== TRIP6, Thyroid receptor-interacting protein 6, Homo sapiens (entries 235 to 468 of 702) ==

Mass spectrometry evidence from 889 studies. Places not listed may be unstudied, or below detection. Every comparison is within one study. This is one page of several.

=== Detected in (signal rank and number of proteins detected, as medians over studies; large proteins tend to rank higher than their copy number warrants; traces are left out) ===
- lung endothelial cells  rank 2400 of 8500 (1 study)
- trophectoderm-like cells  rank 2400 of 8600 (1 study)
- KBM-7 cells  rank 2200 of 7500 (1 study)
- HCT-15 cells  rank 2000 of 5900 (2 studies, 740 to 3200)
- Huh1 cells  rank 2000 of 5900 (2 studies, 1800 to 2200)
- H1299 cells  rank 2200 of 7300 (3 studies, 1600 to 3900)
- A549 cells (Homo sapiens with Influenza B virus)  rank 1900 of 5300 (1 study)
- osteosarcoma cells  rank 2200 of 7100 (1 study)
- UM-UC-3 cells  rank 1700 of 4100 (2 studies, 1500 to 1800)
- MIA PaCa-2 cells  rank 1900 of 5200 (11 studies, middle half 1100 to 2100)
- SiHa cells (Homo sapiens with Human papillomavirus type 16)  rank 1600 of 3900 (1 study)
- patient-derived tumoroids  rank 2100 of 6600 (1 study)
- pericytes (Homo sapiens with Severe acute respiratory syndrome coronavirus 2)  rank 2100 of 6500 (1 study)
- C-28/I2 cells  rank 1600 of 3800 (1 study)
- brain microvascular endothelial cells  rank 1800 of 4900 (5 studies, 1700 to 2700)
- HMC3 cells  rank 2400 of 8100 (2 studies, 1300 to 3500)
- ABC-1 cells  rank 1500 of 3300 (1 study)
- U2OS cells  rank 2000 of 5400 (17 studies, middle half 1700 to 2500)
- iPSC-derived cardiomyocytes  rank 2100 of 6400 (4 studies, 1700 to 2600)
- THP-1 cells (Homo sapiens with Semliki Forest virus)  rank 1900 of 4900 (1 study)
- RT-112 cells  rank 1400 of 2600 (1 study)
- pericytes (Homo sapiens with Human immunodeficiency virus 1 with Severe acute respiratory syndrome coronavirus 2)  rank 2200 of 6500 (1 study)
- aortic smooth muscle cells  rank 2000 of 5300 (1 study)
- HFF-1 cells (Homo sapiens with Human betaherpesvirus 5)  rank 1900 of 5100 (1 study)
- T-REx-293 cells  rank 2300 of 7100 (2 studies, 1600 to 2900)
- MDA-MB-468 cells  rank 2000 of 5600 (5 studies, 1000 to 3700)
- bone marrow mesenchymal stem cells  rank 1800 of 4400 (2 studies, 1100 to 2400)
- NUGC-4 cells  rank 1300 of 2300 (1 study)
- AsPC-1 cells  rank 1700 of 4000 (3 studies, 1700 to 2200)
- BLM cells  rank 2400 of 7700 (1 study)
- PSN1 cells  rank 2600 of 8900 (1 study)
- tumor pericytes  rank 2000 of 5600 (1 study)
- pancreatic stellate cells  rank 1400 of 2600 (2 studies, 440 to 2400)
- JHOC-5 cells  rank 2300 of 6900 (2 studies, 1700 to 2800)
- umbilical vein endothelial cells  rank 2000 of 5600 (4 studies, 1300 to 3200)
- endothelial colony forming cells  rank 2500 of 8300 (1 study)
- giant cell tumor of bone cells  rank 2300 of 7000 (1 study)
- thoracic aorta  rank 2300 of 6800 (1 study)
- LN-18 cells  rank 1300 of 2300 (1 study)
- TEX cells  rank 2300 of 6800 (1 study)
- cholangiocytes  rank 2400 of 7500 (1 study)
- colon organoids  rank 2400 of 7500 (1 study)
- NCI-H838 cells  rank 1600 of 3100 (1 study)
- MEL202 R625G-DEG cells  rank 2500 of 7900 (1 study)
- MV4-11 cells  rank 2200 of 6300 (6 studies, 1200 to 3300)
- nasal epithelium ALI culture (Homo sapiens with Severe acute respiratory syndrome coronavirus 2)  rank 1800 of 4300 (1 study)
- HPAC cells  rank 1400 of 2400 (3 studies, 940 to 2100)
- Ewing sarcoma xenograft tumors (Homo sapiens with Mus musculus)  rank 2100 of 5600 (1 study)
- lung tumor  rank 2100 of 5700 (4 studies, 1500 to 2800)
- Flp-In 293 cells  rank 2500 of 7700 (1 study)
- MM6 cells  rank 2200 of 5900 (1 study)
- luminal progenitor cells  rank 2200 of 5800 (1 study)
- SW480 cells  rank 2400 of 6900 (7 studies, 1100 to 3800)
- iPSC-derived retinal pigment epithelium  rank 2500 of 7600 (1 study)
- nasal epithelium ALI culture  rank 1900 of 4300 (1 study)
- A1847 cells  rank 1900 of 4400 (1 study)
- mammary epithelial and breast cancer cell lines  rank 1900 of 4300 (1 study)
- cartilage chondrocytes  rank 1600 of 3100 (1 study)
- renal proximal tubular epithelial cells  rank 2500 of 7500 (1 study)
- LS180 cells  rank 3000 of 11000 (1 study)
- embryoid bodies  rank 2400 of 7200 (1 study)
- SK-OV-3 cells  rank 1900 of 4400 (2 studies, 1600 to 2200)
- skin  rank 1900 of 4200 (6 studies, 1200 to 2500)
- RS4;11 cells  rank 2200 of 5800 (1 study)
- A549 cells (Homo sapiens with Severe acute respiratory syndrome coronavirus 2)  rank 2100 of 5500 (2 studies, 2000 to 2300)
- SNU-387 cells  rank 2300 of 6300 (2 studies, 2000 to 2600)
- skeletal muscle fibers  rank 1600 of 3200 (1 study)
- SCC61 cells  rank 1700 of 3300 (1 study)
- TIG-3 cells  rank 2400 of 6700 (1 study)
- HEK293T cells  rank 2200 of 5700 (37 studies, middle half 1600 to 2800)
- WM239A cells  rank 2500 of 7200 (1 study)
- MKN45 cells  rank 1400 of 2400 (1 study)
- renal proximal tubular epithelial cells (Homo sapiens with BK polyomavirus)  rank 2500 of 7500 (1 study)
- prostate  rank 1500 of 2500 (1 study)
- kidney tubular epithelial cells  rank 2800 of 9200 (1 study)
- BT12 cells  rank 1400 of 2400 (1 study)
- pancreatic stroma  rank 2200 of 5300 (1 study)
- glioblastoma stem cells  rank 1700 of 3400 (1 study)
- OV231 cells  rank 2500 of 7200 (1 study)
- NB4 cells  rank 2300 of 6000 (1 study)
- A2780 cells  rank 2300 of 6100 (4 studies, 1500 to 3100)
- trophoblast stem cells  rank 2200 of 5200 (2 studies, 2100 to 2200)
- MDA-MB-231 cells  rank 2000 of 4700 (31 studies, middle half 1600 to 2500)
- Mono-Mac-6 cells  rank 2300 of 6000 (1 study)
- spleen  rank 1700 of 3200 (1 study)
- colon  rank 2300 of 5800 (2 studies, 2200 to 2400)
- HGEK-16 gingival keratinocytes (Homo sapiens with Aggregatibacter aphrophilus)  rank 1700 of 3300 (1 study)
- pancreatic ductal adenocarcinoma xenograft (Homo sapiens with Mus musculus)  rank 1600 of 2800 (1 study)
- OCI-AML2 cells  rank 2200 of 5200 (2 studies, 1700 to 2600)
- UMRC-2 cells  rank 1500 of 2400 (1 study)
- A549-ACE2 cells (Homo sapiens with Severe acute respiratory syndrome coronavirus 2)  rank 2300 of 5700 (3 studies, 1500 to 2500)
- H460 cells  rank 2100 of 4800 (2 studies, 2000 to 2200)
- valve interstitial cells  rank 2600 of 7600 (1 study)
- cardiac organoids  rank 2500 of 6600 (1 study)
- 293T cells  rank 2200 of 5400 (2 studies, 1500 to 3000)
- liver metastasis  rank 2600 of 7000 (1 study)
- A375 cells  rank 2400 of 6000 (13 studies, middle half 2200 to 2700)
- Hs 578T cells  rank 2400 of 5800 (1 study)
- T-ALL cells  rank 2700 of 7500 (1 study)
- kidney cortex  rank 2100 of 4600 (2 studies, 1700 to 2500)
- adipose-derived stem cells  rank 1700 of 3100 (1 study)
- iPS cells  rank 1900 of 3800 (4 studies, 1300 to 2100)
- gastric cancer cell lines  rank 2700 of 7500 (1 study)
- IGROV1 cells  rank 2200 of 5200 (1 study)
- osteoblasts  rank 2600 of 7100 (1 study)
- pancreas  rank 2500 of 6300 (2 studies, 2100 to 2900)
- A549-ACE2 cells  rank 2400 of 5700 (3 studies, 1500 to 2700)
- ReN-derived astrocytes  rank 1500 of 2300 (1 study)
- Ishikawa cells  rank 2000 of 3900 (1 study)
- HGEK-16 gingival keratinocytes  rank 1700 of 3100 (1 study)
- retinal pigment epithelium  rank 2700 of 7100 (1 study)
- H4 neuroglioma cells  rank 1800 of 3500 (1 study)
- HGEK-16 gingival keratinocytes (Homo sapiens with Aggregatibacter aphrophilus with Aggregatibacter actinomycetemcomitans)  rank 1800 of 3300 (1 study)
- HUVEC  rank 2600 of 6500 (5 studies, 1100 to 4100)
- THP-1 macrophages  rank 2400 of 5500 (6 studies, 1300 to 4200)
- SNU-423 cells  rank 2600 of 6600 (1 study)
- induced hepatocytes  rank 2400 of 5900 (1 study)
- EA.hy926 cells  rank 2800 of 7900 (2 studies, 2100 to 3600)
- cytotrophoblast progenitor cells  rank 1700 of 2900 (1 study)
- left atrial appendage  rank 1500 of 2200 (1 study)
- placenta barrier model  rank 2700 of 7000 (1 study)
- naive pluripotent stem cells  rank 2100 of 4300 (1 study)
- THP-1 cells (Homo sapiens with Mycobacterium marinum)  rank 1800 of 3100 (1 study)
- AGS cells  rank 2400 of 5300 (3 studies, 2000 to 3600)
- podocytes  rank 1800 of 2900 (1 study)
- skeletal muscle myotubes  rank 1900 of 3400 (2 studies, 1700 to 2200)
- SD-1 cells  rank 2500 of 5700 (1 study)
- embryonic stem cells  rank 2800 of 7100 (6 studies, 1500 to 3900)
- HSMM-C3 cells  rank 2100 of 4100 (1 study)
- kidney tubulointerstitium  rank 2700 of 6800 (1 study)
- colorectal cancer organoids  rank 2700 of 6400 (1 study)
- colon mucosa  rank 2100 of 4000 (2 studies)
- glioblastoma primary cells  rank 1900 of 3200 (1 study)
- DLD-1 cells  rank 2100 of 3800 (7 studies, 1400 to 2900)
- Jurkat cells  rank 3000 of 8000 (4 studies, 2000 to 3600)
- NALM-6 cells  rank 3000 of 8100 (1 study)
- SIG-M5 cells  rank 2600 of 5800 (1 study)
- HK-2 cells  rank 2300 of 4600 (2 studies, 2000 to 2600)
- iPSC-derived astrocytes  rank 2800 of 6900 (2 studies, 2200 to 3500)
- PL-21 cells  rank 2600 of 5700 (1 study)
- metastatic pancreatic ductal adenocarcinoma tumor  rank 2800 of 7000 (1 study)
- dermal microvascular endothelial cells  rank 2800 of 6700 (2 studies, 1900 to 3700)
- astrocytes (Homo sapiens with Severe acute respiratory syndrome coronavirus 2)  rank 2600 of 5600 (1 study)
- CuFi-5 cells  rank 2100 of 3700 (1 study)
- HGEK-16 gingival keratinocytes (Homo sapiens with Aggregatibacter actinomycetemcomitans)  rank 2000 of 3300 (1 study)
- OKF6/TERT1 cells  rank 2200 of 4100 (1 study)
- MelJuSo cells  rank 2400 of 5000 (2 studies, 1600 to 3300)
- BT-549 cells  rank 2600 of 5900 (4 studies, 1400 to 4000)
- medulloblastoma  rank 2900 of 7200 (1 study)
- 293T cells (Homo sapiens with Severe acute respiratory syndrome coronavirus 2)  rank 3000 of 7600 (1 study)
- RD cells  rank 3100 of 7700 (2 studies, 2900 to 3200)
- Caco-2 cells  rank 2900 of 6800 (3 studies, 820 to 3000)
- MFM223 and MDA-MB-231 cells  rank 2900 of 6900 (1 study)
- LP-1 cells  rank 3200 of 8100 (1 study)
- hepatocyte spheroids  rank 1900 of 3100 (1 study)
- QH cells  rank 2100 of 3500 (1 study)
- cardiac fibroblasts  rank 2200 of 3900 (1 study)
- left ventricle  rank 2600 of 5600 (4 studies, 2300 to 3400)
- Huh7 xenograft tumor (Homo sapiens with Mus musculus)  rank 2300 of 4400 (1 study)
- dermal lymphatic endothelial cells  rank 2400 of 4600 (1 study)
- liver spheroids  rank 2700 of 5900 (1 study)
- iPSC-derived cardiac cells  rank 2900 of 6800 (1 study)
- esophagus  rank 2700 of 5800 (3 studies, 1300 to 3200)
- brainstem organoids  rank 2000 of 3000 (1 study)
- BT-474 cells  rank 3200 of 8000 (2 studies, 2900 to 3500)
- breast  rank 2900 of 6600 (2 studies, 2200 to 3600)
- MOLM-13 cells  rank 2700 of 5800 (3 studies, 870 to 3100)
- PC-3 cells  rank 3100 of 7500 (4 studies, 2700 to 5700)
- SKOV3-IP1 cells  rank 2900 of 6300 (1 study)
- HAP1 cells  rank 3000 of 7100 (11 studies, middle half 2200 to 3400)
- Huh7 cells (Homo sapiens with Severe acute respiratory syndrome coronavirus 2)  rank 2800 of 5900 (2 studies, 2300 to 3200)
- endometrium  rank 2300 of 4000 (1 study)
- HEK293T cells (Homo sapiens with Severe acute respiratory syndrome coronavirus 2)  rank 2600 of 5200 (1 study)
- kidney organoids  rank 2200 of 3800 (2 studies, 2200 to 2300)
- 143B cells  rank 2400 of 4500 (1 study)
- iPSC-derived astrocytes (Homo sapiens with JC polyomavirus)  rank 3200 of 7600 (1 study)
- pancreatic duct-like organoids  rank 2600 of 5200 (2 studies, 2400 to 2900)
- liver  rank 2600 of 5000 (8 studies, middle half 2400 to 2800)
- craniopharyngioma  rank 2200 of 3600 (1 study)
- tear fluid  rank 2000 of 3000 (3 studies, 1600 to 2100)
- PEO1 cells  rank 2900 of 6300 (1 study)
- skin organoid epidermis  rank 3100 of 7100 (1 study)
- granulosa cells  rank 2500 of 4600 (3 studies, 1700 to 3000)
- brown adipocytes  rank 2100 of 3100 (1 study)
- right atrial appendage  rank 2300 of 3900 (1 study)
- A549 cells  rank 3100 of 6700 (22 studies, middle half 2500 to 3800)
- 2102Ep cells  rank 2100 of 3200 (1 study)
- Caco-2 cells (Homo sapiens with Severe acute respiratory syndrome coronavirus 2)  rank 2700 of 5200 (3 studies, 2300 to 3100)
- astrocytes (Homo sapiens with Human immunodeficiency virus 1 with Severe acute respiratory syndrome coronavirus 2)  rank 2800 of 5600 (1 study)
- A549 cells (Homo sapiens with Human adenovirus C serotype 5)  rank 2800 of 5600 (1 study)
- EOL-1 cells  rank 2900 of 5900 (1 study)
- stem cell-derived cardiomyocyte aggregates  rank 2400 of 4000 (1 study)
- melanoma  rank 3300 of 7300 (3 studies, 2000 to 3800)
- exocrine pancreas parenchyma  rank 2900 of 5900 (1 study)
- articular chondrocytes  rank 3200 of 7200 (1 study)
- proximal tubular epithelial cells  rank 3000 of 6400 (1 study)
- LPS141 cells  rank 3100 of 6600 (1 study)
- thyroid gland  rank 2500 of 4100 (2 studies, 2200 to 2800)
- colorectal adenoma  rank 2800 of 5200 (2 studies, 2200 to 3400)
- SEM cells  rank 3500 of 8100 (1 study)
- SKM-1 cells  rank 3000 of 6000 (1 study)
- A549 cells (Homo sapiens with Simian adenovirus Y25 with Severe acute respiratory syndrome coronavirus 2)  rank 3100 of 6400 (1 study)
- cultured cancer cells  rank 3600 of 8300 (1 study)
- PEER cells  rank 2300 of 3400 (1 study)
- exocrine pancreas  rank 3200 of 6700 (1 study)
- HT-29 cells  rank 3800 of 9100 (3 studies, 2900 to 6300)
- MM1 cells  rank 3000 of 5900 (1 study)
- ovarian carcinoma  rank 2600 of 4400 (1 study)
- mammary xenograft tumor (Homo sapiens with Mus musculus)  rank 3600 of 8300 (1 study)
- Calu-3 cells (Homo sapiens with Severe acute respiratory syndrome coronavirus 2)  rank 3400 of 7400 (4 studies, 2300 to 4100)
- coronary artery smooth muscle cells  rank 2500 of 3800 (1 study)
- mobilized peripheral blood CD34+ cells  rank 3700 of 8300 (1 study)
- DU145 cells  rank 3200 of 6200 (2 studies, 2900 to 3400)
- NB1 cells  rank 3700 of 8300 (2 studies, 3200 to 4200)
- SW480 and SW620 cells  rank 2500 of 3700 (1 study)
- Calu-3 cells  rank 3500 of 7400 (2 studies, 3000 to 4000)
- colorectal tumor  rank 2600 of 4000 (3 studies, 1900 to 2600)
- K029A cells  rank 3200 of 6300 (1 study)
- LOUCY cells  rank 2500 of 3600 (1 study)
- interventricular septum  rank 3000 of 5400 (1 study)
- neural progenitor cells  rank 3600 of 7500 (2 studies, 2700 to 4500)
- choroid plexus organoids  rank 3300 of 6300 (1 study)
- hepatocytes  rank 3000 of 5100 (3 studies, 2400 to 3200)
- pancreatic neuroendocrine neoplasm  rank 3500 of 7000 (1 study)
- HMy2.C1R cells  rank 3700 of 7700 (1 study)
- pluripotent stem cells  rank 3200 of 5600 (1 study)
- stem cell-derived islets  rank 2900 of 4700 (1 study)
- GP2d cells  rank 3400 of 6200 (1 study)
- A375R cells  rank 3200 of 5600 (1 study)
- fibroblasts (Homo sapiens with Human betaherpesvirus 5)  rank 3600 of 6900 (1 study)
- T47D cells  rank 3300 of 5900 (1 study)
- breast tumor  rank 3000 of 4600 (3 studies, 1500 to 3500)
- cerebral organoids  rank 3700 of 6800 (4 studies, 1800 to 4700)
- SW1463 cells  rank 4100 of 8600 (1 study)